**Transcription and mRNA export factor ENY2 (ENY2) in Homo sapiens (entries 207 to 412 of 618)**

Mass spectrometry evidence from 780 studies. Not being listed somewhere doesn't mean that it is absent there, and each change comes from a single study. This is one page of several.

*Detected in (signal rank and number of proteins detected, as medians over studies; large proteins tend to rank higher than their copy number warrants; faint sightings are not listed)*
* TT cells  #2600 of 8100 (1 study)
* iPSC-derived myoblasts  #2200 of 5700 (1 study)
* NB4 cells  #2000 of 4900 (2 studies, 1700 to 2300)
* MOLT-16 cells  #1700 of 3400 (1 study)
* PANC-1 and stellate cell co-culture  #1400 of 2200 (1 study)
* medulloblastoma  #2500 of 7700 (2 studies, 2400 to 2700)
* WM-266-4 cells  #1400 of 2500 (1 study)
* skull  #2100 of 5100 (1 study)
* RS4;11 cells  #2200 of 5800 (1 study)
* A549 cells (Homo sapiens with Severe acute respiratory syndrome coronavirus 2)  #2300 of 6000 (2 studies, 2200 to 2300)
* aortic valve  #1800 of 3800 (1 study)
* HCT116 cells  #2300 of 6000 (24 studies, middle half 1900 to 2800)
* skin fibroblasts  #2000 of 4500 (5 studies, 1600 to 2800)
* ovarian tumor  #2500 of 7300 (3 studies, 1900 to 2700)
* KG-1a cells  #2300 of 6000 (1 study)
* breast cell lines  #1400 of 2300 (1 study)
* IMR-32 cells  #1700 of 3200 (1 study)
* pancreatic tumor  #2700 of 8200 (2 studies, 2400 to 3000)
* HepG2 cells  #2400 of 6400 (18 studies, middle half 2000 to 3300)
* A549 cells  #2400 of 6400 (19 studies, middle half 1900 to 3500)
* DLD-1 cells  #2200 of 5600 (6 studies, 1700 to 4300)
* SW48 cells  #1700 of 3400 (1 study)
* pelvis  #2200 of 5400 (1 study)
* tonsil  #2100 of 5000 (1 study)
* PeTa cells  #1800 of 3700 (1 study)
* 143B cells  #2000 of 4500 (1 study)
* HUVEC-CS cells  #2300 of 5900 (1 study)
* WaGa cells (Homo sapiens with Merkel cell polyomavirus)  #1900 of 4200 (1 study)
* enteroids  #2400 of 6300 (1 study)
* lung  #2800 of 8800 (3 studies, 2200 to 3500)
* intestine  #1400 of 2200 (1 study)
* embryoid bodies  #2100 of 4700 (1 study)
* MEG-01 cells  #2600 of 7300 (2 studies, 1700 to 3500)
* left ventricle  #2400 of 6200 (3 studies, 2200 to 4900)
* LS174T cells  #1800 of 3500 (1 study)
* H4 cells  #2200 of 5100 (1 study)
* epidermis  #1600 of 2600 (1 study)
* 22Rv1 cells  #2300 of 6000 (5 studies, 1500 to 2500)
* fibroblasts  #2500 of 6800 (5 studies, 1300 to 4600)
* liver sinusoidal endothelial cells  #2500 of 6800 (1 study)
* KM12C cells  #2500 of 6800 (1 study)
* Burkitt lymphoma tumor  #2100 of 4900 (1 study)
* Ramos cells  #2300 of 5500 (4 studies, 1300 to 3400)
* stratum corneum  #1800 of 3500 (1 study)
* SNU-C5 cells (Homo sapiens with Escherichia coli)  #2900 of 9100 (1 study)
* SK-N-SH cells (Homo sapiens with Japanese encephalitis virus)  #1700 of 3200 (1 study)
* H1944 cells  #1600 of 2700 (1 study)
* Caki-1 cells  #1800 of 3400 (1 study)
* SK-N-SH cells (Homo sapiens with West Nile virus)  #1700 of 3200 (1 study)
* Panc 10.05 cells  #2300 of 5500 (1 study)
* HEL92.1.7 cells  #2400 of 5800 (1 study)
* SK-MEL-147 cells  #2700 of 8000 (1 study)
* SK-N-BE(2) cells (Homo sapiens with Human alphaherpesvirus 3)  #2300 of 5600 (1 study)
* melanoma  #2600 of 7300 (3 studies, 2300 to 2800)
* UT-7 cells  #2400 of 5900 (1 study)
* KG-1 cells  #2400 of 6000 (1 study)
* MOLM-13 cells  #2700 of 7600 (2 studies, 2700 to 2800)
* SU.86.86 cells  #2800 of 7900 (1 study)
* JHOC-5 cells  #2600 of 6900 (2 studies, 2200 to 3000)
* A431/CCKBR cells  #1800 of 3500 (1 study)
* OCI-AML3 cells  #2000 of 4300 (3 studies, 1400 to 2800)
* SUP-T1 cells  #1600 of 2700 (2 studies, 1500 to 1800)
* HSB-2 cells  #1800 of 3300 (1 study)
* 293T cells  #1800 of 3200 (1 study)
* SK-N-SH cells (Homo sapiens with Severe acute respiratory syndrome coronavirus 2)  #2100 of 4600 (1 study)
* MM.1S cells  #2400 of 5900 (7 studies, 1900 to 4400)
* HMC3 cells  #2800 of 8100 (2 studies, 450 to 5200)
* bone marrow plasma cells  #2200 of 4900 (2 studies, 1900 to 2600)
* RD cells  #2800 of 7700 (2 studies, 2700 to 2900)
* VCaP cells  #2500 of 6300 (2 studies, 1700 to 3300)
* EOL-1 cells  #2400 of 5900 (1 study)
* Caki-2 cells  #1800 of 3300 (1 study)
* skin tumor  #2600 of 6500 (1 study)
* BJ-5ta cells  #2600 of 6400 (1 study)
* synovial fibroblasts  #2000 of 4100 (2 studies, 1200 to 2900)
* cardiac organoids  #2300 of 5200 (2 studies, 2100 to 2600)
* SNU-C5 cells  #2800 of 8000 (1 study)
* thymus  #1800 of 3100 (1 study)
* fibroblasts (Homo sapiens with Human betaherpesvirus 5)  #2700 of 6900 (1 study)
* NT2-D1 cells  #2200 of 4800 (1 study)
* SK-MEL-2 cells  #2900 of 8000 (1 study)
* umbilical vein endothelial cells  #2500 of 5900 (2 studies, 2400 to 2600)
* HUVEC  #2600 of 6500 (5 studies, 1500 to 3200)
* urothelial cells (Homo sapiens with BK polyomavirus)  #2800 of 7500 (1 study)
* MCF10A cells  #2600 of 6300 (7 studies, 1400 to 3600)
* T24 cells  #2900 of 7700 (2 studies, 2200 to 3600)
* neural stem cell spheroids  #1700 of 2600 (1 study)
* MDA-MB-231 cells  #2300 of 4900 (25 studies, middle half 1700 to 2800)
* BT40 cells  #2200 of 4600 (1 study)
* BLM cells  #2900 of 7700 (1 study)
* dermal microvascular endothelial cells  #2700 of 6700 (2 studies, 1900 to 3400)
* skeletal muscle  #1700 of 2600 (2 studies, 1400 to 2000)
* RC-K8 cells  #2900 of 7800 (1 study)
* jejunal mucosa  #2700 of 6400 (1 study)
* dermal fibroblasts  #2500 of 5700 (5 studies, 1500 to 3600)
* HFFF-TERT fibroblasts (Homo sapiens with Human betaherpesvirus 5)  #2800 of 7000 (2 studies, 2500 to 3100)
* urothelial cells  #2900 of 7500 (1 study)
* PLB-985 cells  #2600 of 5900 (1 study)
* SET-2 cells  #2600 of 5900 (1 study)
* iPSC-derived macrophages  #2400 of 5300 (3 studies, 2200 to 2600)
* pelvis bone marrow  #2500 of 5500 (1 study)
* iPSC-derived neurons  #2800 of 6900 (5 studies, 1100 to 4700)
* SK-MEL-28 cells  #3500 of 11000 (1 study)
* memory T cells  #2500 of 5500 (1 study)
* amniotic fluid cells  #1700 of 2700 (1 study)
* MV4-11 cells  #2800 of 6700 (5 studies, 1300 to 3000)
* intestinal organoid monolayers (Homo sapiens with microbial community)  #2700 of 6300 (1 study)
* glioblastoma cells  #2800 of 6800 (4 studies, 1500 to 3600)
* QH cells  #2000 of 3500 (1 study)
* SW1990 cells  #2800 of 7000 (1 study)
* SW480 cells  #2800 of 6900 (7 studies, 2500 to 3200)
* OCI-Ly1 cells  #3000 of 7900 (1 study)
* NCI-H1650 cells  #2000 of 3300 (1 study)
* pericytes  #2700 of 6500 (1 study)
* intrahepatic cholangiocarcinoma cell lines  #1800 of 2700 (1 study)
* SIG-M5 cells  #2600 of 5800 (1 study)
* gastric cancer cell lines  #3000 of 7500 (1 study)
* brain microvascular endothelial cells  #2700 of 6300 (2 studies, 2600 to 2900)
* Huh7 cells (Homo sapiens with Severe acute respiratory syndrome coronavirus 2)  #2200 of 4200 (1 study)
* MM6 cells  #2600 of 5900 (1 study)
* KM12SM cells  #2800 of 6700 (1 study)
* Kasumi-1 cells  #2300 of 4500 (3 studies, 2100 to 2500)
* head and neck squamous cell carcinoma tumor  #3300 of 9200 (1 study)
* jejunal enterocytes  #2700 of 6200 (1 study)
* cancer-associated fibroblasts  #2800 of 6700 (2 studies, 2600 to 3100)
* cartilage chondrocytes  #1900 of 3100 (1 study)
* giant cell tumor of bone cells  #2900 of 7000 (1 study)
* HT-1080 cells  #3100 of 8200 (3 studies, 1500 to 4000)
* jejunal enteroids  #2800 of 6700 (1 study)
* myoblasts (Homo sapiens with Zika virus)  #2000 of 3300 (1 study)
* muscle-tendon tissue  #1900 of 3000 (1 study)
* DU145 cells  #2800 of 6200 (2 studies, 2400 to 3200)
* LS180 cells  #3700 of 11000 (1 study)
* ovarian clear cell carcinoma cells  #2800 of 6100 (1 study)
* iPS cells  #2200 of 3800 (4 studies, 1700 to 3000)
* monocytes  #2200 of 3900 (1 study)
* SW1463 cells  #3300 of 8600 (1 study)
* CD34+ bone marrow cells  #2300 of 4100 (1 study)
* renal proximal tubular epithelial cells (Homo sapiens with BK polyomavirus)  #3100 of 7500 (1 study)
* HGEK-16 gingival keratinocytes (Homo sapiens with Aggregatibacter aphrophilus with Aggregatibacter actinomycetemcomitans)  #2000 of 3300 (1 study)
* 2102Ep cells  #2000 of 3200 (1 study)
* naive T cells  #2600 of 5400 (1 study)
* epidermis of skin equivalent  #2200 of 3700 (1 study)
* BT-20 cells  #2800 of 6000 (2 studies, 1900 to 3600)
* renal proximal tubular epithelial cells  #3100 of 7500 (1 study)
* OVCAR-8 cells  #2800 of 6300 (2 studies, 1800 to 3800)
* A673 cells  #2800 of 6300 (1 study)
* iPSC-derived astrocytes (Homo sapiens with JC polyomavirus)  #3100 of 7600 (1 study)
* PC-3 cells  #2900 of 6600 (6 studies, 1200 to 3800)
* iPSC-derived cardiac cells  #3000 of 6800 (1 study)
* Huh7 cells (Homo sapiens with SARS coronavirus)  #2900 of 6500 (1 study)
* MEL202 R625G-DEG cells  #3200 of 7900 (1 study)
* SK-MEL-239 cells  #2500 of 4700 (1 study)
* ML-2 cells  #2800 of 5800 (1 study)
* BT-474 cells  #2800 of 6100 (3 studies, 1100 to 3000)
* keratinocytes  #2300 of 4100 (4 studies, 2000 to 2800)
* BT-549 cells  #2600 of 5200 (2 studies, 2300 to 2900)
* H1975 cells  #2000 of 3000 (1 study)
* NCI-H2030 cells  #3200 of 7900 (1 study)
* Mono-Mac-6 cells  #2800 of 6000 (1 study)
* ARPE-19 cells  #3000 of 6600 (2 studies, 2000 to 4000)
* colon  #2500 of 4800 (3 studies, 2300 to 2800)
* HFF-1 cells  #3100 of 7200 (2 studies, 2900 to 3300)
* spleen  #2100 of 3200 (1 study)
* RH36 cells  #2400 of 4300 (1 study)
* PNT1A cells  #2700 of 5300 (1 study)
* ERα-CALUX cells  #2500 of 4700 (1 study)
* MIA PaCa-2 cells  #2900 of 6100 (7 studies, 2600 to 3700)
* osteosarcoma cells  #3100 of 7100 (1 study)
* microglia  #3200 of 7200 (1 study)
* blood neutrophils  #2400 of 4100 (3 studies, 1900 to 3500)
* Caco-2 cells  #2900 of 6000 (4 studies, 1800 to 4500)
* myoblasts  #2200 of 3400 (1 study)
* A-498 cells  #3200 of 7400 (1 study)
* HGEK-16 gingival keratinocytes  #2100 of 3100 (1 study)
* interventricular septum  #2800 of 5400 (1 study)
* ME-1 cells  #2900 of 5800 (1 study)
* NIH:OVCAR-3 cells  #2700 of 4900 (1 study)
* bone marrow mesenchymal stromal cells  #2900 of 5800 (1 study)
* cortical organoids  #2800 of 5500 (2 studies, 2800 to 2900)
* pancreas  #3000 of 6300 (2 studies, 2500 to 3600)
* Caco-2 cells (Homo sapiens with Severe acute respiratory syndrome coronavirus 2)  #2700 of 4900 (3 studies, 2600 to 4700)
* AGS cells  #2800 of 5300 (3 studies, 1900 to 2800)
* RPTEC/TERT1 cells  #2200 of 3300 (2 studies, 1800 to 2600)
* HFFF2 cells (Homo sapiens with Human betaherpesvirus 5)  #3200 of 6800 (1 study)
* gingival fibroblasts (Homo sapiens with Human alphaherpesvirus 1)  #2800 of 5200 (1 study)
* PL-21 cells  #2900 of 5700 (1 study)
* articular chondrocytes  #3300 of 7200 (1 study)
* H4 neuroglioma cells  #2300 of 3500 (1 study)
* skin  #2800 of 5000 (2 studies, 2500 to 3000)
* monocyte-derived macrophages  #3000 of 5800 (3 studies, 1300 to 3300)
* HFFF2 cells  #3200 of 6700 (1 study)
* SaOS-2 cells  #2900 of 5400 (2 studies, 1000 to 4700)
* KGN cells  #2700 of 4600 (2 studies, 2500 to 2800)
* JeKo-1 cells  #2900 of 5500 (1 study)
* peripheral blood leukemia cells  #3000 of 5600 (3 studies, 2700 to 3400)
* MRC-5 cells  #2700 of 4700 (2 studies, 1500 to 4000)
* synovial membrane  #3300 of 7000 (1 study)
* iPSC-derived astrocytes  #3300 of 6800 (2 studies, 2700 to 3800)
* dental pulp stem cells  #2600 of 4400 (1 study)
* primary hepatocytes  #2900 of 5400 (2 studies, 2200 to 3700)
* ECRF24 cells  #2300 of 3300 (1 study)
* nasal epithelium ALI culture  #2600 of 4300 (1 study)
* HSMM-C3 cells  #2600 of 4100 (1 study)
* RCC4 cells  #3200 of 6300 (1 study)
* hepatic stellate cells  #3200 of 6400 (1 study)